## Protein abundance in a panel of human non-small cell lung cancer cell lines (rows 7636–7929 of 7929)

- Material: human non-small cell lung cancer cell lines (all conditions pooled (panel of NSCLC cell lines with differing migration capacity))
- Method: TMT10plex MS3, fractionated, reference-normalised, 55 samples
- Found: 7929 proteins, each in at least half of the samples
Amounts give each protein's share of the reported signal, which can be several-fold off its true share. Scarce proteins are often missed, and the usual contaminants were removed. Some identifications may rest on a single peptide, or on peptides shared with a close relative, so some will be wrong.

- TAF1A [Q15573]; 0.42 ppm
- ZBTB45 [Q96K62]; 0.42 ppm
- DYSF [O75923]; 0.42 ppm
- SREBF2 [Q12772]; 0.41 ppm
- PABIR2 [Q7Z309]; 0.41 ppm
- PAPOLG [Q9BWT3]; 0.41 ppm
- DLC1 [Q96QB1]; 0.41 ppm
- EP400P1 [Q6ZTU2]; 0.41 ppm
- OSGIN1 [Q9UJX0]; 0.41 ppm
- MAP3K1 [Q13233]; 0.41 ppm
- BTBD8 [Q5XKL5]; 0.41 ppm
- ALG9 [Q9H6U8]; 0.41 ppm
- FBXL17 [Q9UF56]; 0.41 ppm
- LDAF1 [Q96B96]; 0.41 ppm
- FSTL4 [Q6MZW2]; 0.41 ppm
- PRKD3 [O94806]; 0.41 ppm
- CEP164 [Q9UPV0]; 0.41 ppm
- DDX19B [Q9UMR2]; 0.4 ppm
- ZNF512B [Q96KM6]; 0.4 ppm
- PCSK9 [Q8NBP7]; 0.4 ppm
- TSPO [P30536]; 0.4 ppm
- SCD5 [Q86SK9]; 0.4 ppm
- FAM199X [Q6PEV8]; 0.4 ppm
- PDE1C [Q14123]; 0.4 ppm
- MUC20 [Q8N307]; 0.4 ppm
- C8orf76 [Q96K31]; 0.4 ppm
- DUSP4 [Q13115]; 0.39 ppm
- ADCK1 [Q86TW2]; 0.39 ppm
- TOX3 [O15405]; 0.39 ppm
- CELSR2 [Q9HCU4]; 0.39 ppm
- H1-2 [P16403]; 0.39 ppm
- VAV1 [P15498]; 0.39 ppm
- ARHGAP31 [Q2M1Z3]; 0.39 ppm
- POLL [Q9UGP5]; 0.39 ppm
- DNAJB5 [O75953]; 0.39 ppm
- WDR73 [Q6P4I2]; 0.39 ppm
- PLCL2 [Q9UPR0]; 0.38 ppm
- ITM2C [Q9NQX7]; 0.38 ppm
- KANK4 [Q5T7N3]; 0.38 ppm
- ARMC7 [Q9H6L4]; 0.38 ppm
- RUBCN [Q92622]; 0.38 ppm
- GOLGA7B [Q2TAP0]; 0.38 ppm
- JOSD1 [Q15040]; 0.38 ppm
- PDSS1 [Q5T2R2]; 0.38 ppm
- CHN1 [P15882]; 0.37 ppm
- STEAP2 [Q8NFT2]; 0.37 ppm
- KLHL18 [O94889]; 0.37 ppm
- FBXO21 [O94952]; 0.37 ppm
- ABCD4 [O14678]; 0.37 ppm
- DDIT4 [Q9NX09]; 0.37 ppm
- FBLN2 [P98095]; 0.37 ppm
- RAB22A [Q9UL26]; 0.37 ppm
- RNF138 [Q8WVD3]; 0.37 ppm
- PRELID1 [Q9Y255]; 0.36 ppm
- DCDC2 [Q9UHG0]; 0.36 ppm
- NUAK1 [O60285]; 0.36 ppm
- RADX [Q6NSI4]; 0.36 ppm
- SLC25A28 [Q96A46]; 0.36 ppm
- PAX1 [P15863]; 0.36 ppm
- BBS9 [Q3SYG4]; 0.36 ppm
- RBIS [Q8N0T1]; 0.36 ppm
- POU6F2 [P78424]; 0.35 ppm
- ZNF618 [Q5T7W0]; 0.35 ppm
- TRIM7 [Q9C029]; 0.35 ppm
- CRISPLD1 [Q9H336]; 0.35 ppm
- PRODH [O43272]; 0.35 ppm
- LMO4 [P61968]; 0.35 ppm
- TAF13 [Q15543]; 0.35 ppm
- NID2 [Q14112]; 0.35 ppm
- ENKD1 [Q9H0I2]; 0.34 ppm
- FAM8A1 [Q9UBU6]; 0.34 ppm
- CUL9 [Q8IWT3]; 0.34 ppm
- SVIP [Q8NHG7]; 0.34 ppm
- HPGDS [O60760]; 0.34 ppm
- NFE2L1 [Q14494]; 0.34 ppm
- RIN2 [Q8WYP3]; 0.34 ppm
- SH2D2A [Q9NP31]; 0.34 ppm
- PRG4 [Q92954]; 0.33 ppm
- STAG3 [Q9UJ98]; 0.33 ppm
- KMT2E [Q8IZD2]; 0.33 ppm
- SRF [P11831]; 0.33 ppm
- PLSCR3 [Q9NRY6]; 0.33 ppm
- ZNF316 [A6NFI3]; 0.33 ppm
- ZFYVE27 [Q5T4F4]; 0.33 ppm
- NEFL [P07196]; 0.33 ppm
- CRTC2 [Q53ET0]; 0.33 ppm
- OSCP1 [Q8WVF1]; 0.33 ppm
- FAM210B [Q96KR6]; 0.33 ppm
- CPNE4 [Q96A23]; 0.33 ppm
- TMEM259 [Q4ZIN3]; 0.32 ppm
- PDE4B [Q07343]; 0.32 ppm
- NEFH [P12036]; 0.32 ppm
- ABTB2 [Q8N961]; 0.32 ppm
- HSF2 [Q03933]; 0.32 ppm
- KIAA0232 [Q92628]; 0.31 ppm
- BIRC3 [Q13489]; 0.31 ppm
- MTARC1 [Q5VT66]; 0.31 ppm
- ATL1 [Q8WXF7]; 0.31 ppm
- TNFRSF21 [O75509]; 0.31 ppm
- RESF1 [Q9HCM1]; 0.31 ppm
- HLA-DRA [P01903]; 0.31 ppm
- TMEM238L [A6NJY4]; 0.31 ppm
- ZNF688 [P0C7X2]; 0.31 ppm
- PPP1R12B [O60237]; 0.31 ppm
- NDFIP2 [Q9NV92]; 0.31 ppm
- USP35 [Q9P2H5]; 0.31 ppm
- PPP1R3G [B7ZBB8]; 0.31 ppm
- ZNF581 [Q9P0T4]; 0.31 ppm
- BRCA2 [P51587]; 0.31 ppm
- VGF [O15240]; 0.31 ppm
- CDKN2D [P55273]; 0.3 ppm
- MFHAS1 [Q9Y4C4]; 0.3 ppm
- RAB40C [Q96S21]; 0.3 ppm
- COL4A6 [Q14031]; 0.3 ppm
- CCNYL1 [Q8N7R7]; 0.3 ppm
- SLC25A21 [Q9BQT8]; 0.3 ppm
- SPANXA1 [Q9NS26]; 0.29 ppm
- LRRC45 [Q96CN5]; 0.29 ppm
- THBD [P07204]; 0.29 ppm
- NRGN [Q92686]; 0.29 ppm
- MTHFR [P42898]; 0.29 ppm
- TRIM68 [Q6AZZ1]; 0.29 ppm
- MAGEC1 [O60732]; 0.28 ppm
- PCGF3 [Q3KNV8]; 0.28 ppm
- ADAT2 [Q7Z6V5]; 0.28 ppm
- PPFIBP2 [Q8ND30]; 0.28 ppm
- HDAC10 [Q969S8]; 0.28 ppm
- USH1C [Q9Y6N9]; 0.28 ppm
- MMP7 [P09237]; 0.28 ppm
- PUSL1 [Q8N0Z8]; 0.27 ppm
- UBA7 [P41226]; 0.27 ppm
- TRPM4 [Q8TD43]; 0.27 ppm
- ELF4 [Q99607]; 0.27 ppm
- NEDD9 [Q14511]; 0.27 ppm
- MYO9A [B2RTY4]; 0.27 ppm
- SEMA3F [Q13275]; 0.27 ppm
- TMEM131 [Q92545]; 0.27 ppm
- ALOX15 [P16050]; 0.27 ppm
- MEX3C [Q5U5Q3]; 0.27 ppm
- CLCN6 [P51797]; 0.27 ppm
- SPIRE2 [Q8WWL2]; 0.27 ppm
- PHYHD1 [Q5SRE7]; 0.26 ppm
- CCDC120 [Q96HB5]; 0.26 ppm
- IER2 [Q9BTL4]; 0.26 ppm
- ALPK1 [Q96QP1]; 0.26 ppm
- CCDC77 [Q9BR77]; 0.26 ppm
- SLC16A7 [O60669]; 0.26 ppm
- MEGF8 [Q7Z7M0]; 0.26 ppm
- SLC30A5 [Q8TAD4]; 0.26 ppm
- FGFBP1 [Q14512]; 0.26 ppm
- ASB3 [Q9Y575]; 0.26 ppm
- A2ML1 [A8K2U0]; 0.25 ppm
- EPOP [A6NHQ4]; 0.25 ppm
- PPP1R15B [Q5SWA1]; 0.25 ppm
- PER1 [O15534]; 0.25 ppm
- ZNF800 [Q2TB10]; 0.25 ppm
- BBS1 [Q8NFJ9]; 0.25 ppm
- ACTBL2 [Q562R1]; 0.25 ppm
- FBXL19 [Q6PCT2]; 0.25 ppm
- WDR35 [Q9P2L0]; 0.24 ppm
- TTC21B [Q7Z4L5]; 0.24 ppm
- SLC4A7 [Q9Y6M7]; 0.24 ppm
- ANTKMT [Q9BQD7]; 0.24 ppm
- GIPC2 [Q8TF65]; 0.23 ppm
- NOVA2 [Q9UNW9]; 0.23 ppm
- MAGEA6 [P43360]; 0.23 ppm
- HOXA13 [P31271]; 0.23 ppm
- UPF3A [Q9H1J1]; 0.22 ppm
- SLC35A3 [Q9Y2D2]; 0.22 ppm
- RFLNA [Q6ZTI6]; 0.22 ppm
- IGFBP6 [P24592]; 0.22 ppm
- SGSM3 [Q96HU1]; 0.22 ppm
- KLHDC8B [Q8IXV7]; 0.22 ppm
- GPD1 [P21695]; 0.22 ppm
- FAM83E [Q2M2I3]; 0.22 ppm
- ATXN7 [O15265]; 0.22 ppm
- EPHA5 [P54756]; 0.21 ppm
- PLEKHM1 [Q9Y4G2]; 0.21 ppm
- ARL16 [Q0P5N6]; 0.21 ppm
- PITPNM3 [Q9BZ71]; 0.21 ppm
- DDX43 [Q9NXZ2]; 0.21 ppm
- CTNND2 [Q9UQB3]; 0.21 ppm
- SOX4 [Q06945]; 0.21 ppm
- SPAG16 [Q8N0X2]; 0.2 ppm
- SPATA33 [Q96N06]; 0.2 ppm
- ZNF28 [P17035]; 0.2 ppm
- ZNF468 [Q5VIY5]; 0.2 ppm
- TMEM237 [Q96Q45]; 0.2 ppm
- TLNRD1 [Q9H1K6]; 0.2 ppm
- PADI3 [Q9ULW8]; 0.2 ppm
- YAF2 [Q8IY57]; 0.2 ppm
- AKAP5 [P24588]; 0.2 ppm
- FOXM1 [Q08050]; 0.19 ppm
- RETREG3 [Q86VR2]; 0.19 ppm
- NR4A1 [P22736]; 0.19 ppm
- ITGB2 [P05107]; 0.19 ppm
- SREBF1 [P36956]; 0.19 ppm
- THBS3 [P49746]; 0.18 ppm
- ZFPM1 [Q8IX07]; 0.18 ppm
- ZNF358 [Q9NW07]; 0.18 ppm
- MFAP3 [P55082]; 0.18 ppm
- GIPC3 [Q8TF64]; 0.18 ppm
- TPGS1 [Q6ZTW0]; 0.18 ppm
- TGFBR2 [P37173]; 0.18 ppm
- REST [Q13127]; 0.18 ppm
- DNER [Q8NFT8]; 0.18 ppm
- ANXA10 [Q9UJ72]; 0.17 ppm
- PLEKHH2 [Q8IVE3]; 0.17 ppm
- TP63 [Q9H3D4]; 0.17 ppm
- WSB1 [Q9Y6I7]; 0.17 ppm
- CDKN2B [P42772]; 0.17 ppm
- P2RY2 [P41231]; 0.17 ppm
- BICDL2 [A1A5D9]; 0.17 ppm
- HVCN1 [Q96D96]; 0.17 ppm
- RPS6KA6 [Q9UK32]; 0.17 ppm
- MBD4 [O95243]; 0.17 ppm
- CCDC138 [Q96M89]; 0.16 ppm
- ANKEF1 [Q9NU02]; 0.16 ppm
- ABCA13 [Q86UQ4]; 0.16 ppm
- TMT1B [Q6UX53]; 0.16 ppm
- PGAP6 [Q9HCN3]; 0.16 ppm
- TRMT44 [Q8IYL2]; 0.16 ppm
- EMC9 [Q9Y3B6]; 0.16 ppm
- FOXD2 [O60548]; 0.16 ppm
- OTUD1 [Q5VV17]; 0.16 ppm
- KDM7A [Q6ZMT4]; 0.16 ppm
- ZNF580 [Q9UK33]; 0.15 ppm
- C2CD2 [Q9Y426]; 0.15 ppm
- PKN3 [Q6P5Z2]; 0.15 ppm
- TNFRSF6B [O95407]; 0.14 ppm
- SPA17 [Q15506]; 0.14 ppm
- ZNF282 [Q9UDV7]; 0.14 ppm
- AGPAT2 [O15120]; 0.14 ppm
- SSBP3 [Q9BWW4]; 0.14 ppm
- SH2B2 [O14492]; 0.14 ppm
- PREX1 [Q8TCU6]; 0.14 ppm
- PIK3IP1 [Q96FE7]; 0.13 ppm
- MACROD2 [A1Z1Q3]; 0.13 ppm
- CARD6 [Q9BX69]; 0.13 ppm
- ESAM [Q96AP7]; 0.13 ppm
- USP18 [Q9UMW8]; 0.12 ppm
- LCOR [Q96JN0]; 0.12 ppm
- DAPP1 [Q9UN19]; 0.12 ppm
- UGT1A6 [P19224]; 0.12 ppm
- KHK [P50053]; 0.12 ppm
- PIK3CD [O00329]; 0.12 ppm
- EVA1B [Q9NVM1]; 0.12 ppm
- ACY3 [Q96HD9]; 0.12 ppm
- ATXN7L1 [Q9ULK2]; 0.11 ppm
- FAM168B [A1KXE4]; 0.11 ppm
- PLCE1 [Q9P212]; 0.11 ppm
- GLI3 [P10071]; 0.11 ppm
- UBE2E1 [P51965]; 0.1 ppm
- ROR1 [Q01973]; 0.1 ppm
- NCR3LG1 [Q68D85]; 0.1 ppm
- MTCL3 [Q5TF21]; 0.097 ppm
- CFLAR [O15519]; 0.093 ppm
- SETD9 [Q8NE22]; 0.09 ppm
- SFXN5 [Q8TD22]; 0.089 ppm
- GABARAP [O95166]; 0.089 ppm
- GABARAPL1 [Q9H0R8]; 0.089 ppm
- MEGF6 [O75095]; 0.082 ppm
- ENOX2 [Q16206]; 0.082 ppm
- FBXO46 [Q6PJ61]; 0.082 ppm
- SH2B3 [Q9UQQ2]; 0.081 ppm
- KIZ [Q2M2Z5]; 0.078 ppm
- HBQ1 [P09105]; 0.078 ppm
- LIPT1 [Q9Y234]; 0.077 ppm
- EYA4 [O95677]; 0.077 ppm
- NR4A2 [P43354]; 0.076 ppm
- SIK1 [P57059]; 0.075 ppm
- GANC [Q8TET4]; 0.075 ppm
- TMEM184A [Q6ZMB5]; 0.074 ppm
- ZC3H3 [Q8IXZ2]; 0.068 ppm
- FOXE1 [O00358]; 0.06 ppm
- CABLES2 [Q9BTV7]; 0.056 ppm
- SYNGR3 [O43761]; 0.052 ppm
- SPATA2 [Q9UM82]; 0.052 ppm
- MYH3 [P11055]; 0.052 ppm
- MYH7 [P12883]; 0.052 ppm
- MYH6 [P13533]; 0.052 ppm
- EPHA1 [P21709]; 0.049 ppm
- RGS20 [O76081]; 0.047 ppm
- SETD5 [Q9C0A6]; 0.041 ppm
- KMT5C [Q86Y97]; 0.038 ppm
- NPHP4 [O75161]; 0.037 ppm
- MPND [Q8N594]; 0.037 ppm
- SPIN2B [Q9BPZ2]; 0.036 ppm
- SPIN2A [Q99865]; 0.036 ppm
- PRDM2 [Q13029]; 0.031 ppm
- FBF1 [Q8TES7]; 0.029 ppm
- TET2 [Q6N021]; 0.026 ppm
- HOXB4 [P17483]; 0.02 ppm
- MIDN [Q504T8]; 0.015 ppm